**Os05g0561500 (3-deoxy-manno-octulosonate cytidylyltransferase), Oryza sativa**

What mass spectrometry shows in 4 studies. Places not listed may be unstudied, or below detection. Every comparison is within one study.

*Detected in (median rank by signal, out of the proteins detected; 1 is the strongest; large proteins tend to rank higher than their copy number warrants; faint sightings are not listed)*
* shoot (Oryza sativa with Rhizoctonia solani); rank 1600 of 4300 (1 study)
* shoot; rank 1600 of 4300 (1 study)
* seed; rank 2600 of 6000 (1 study)
* leaf; rank 3100 of 7700 (2 studies, 1700 to 4500)
* seedling; rank 2500 of 4200 (1 study)

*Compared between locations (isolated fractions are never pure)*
* seed vs leaf, in Oryza sativa: 1.9x higher (n=3)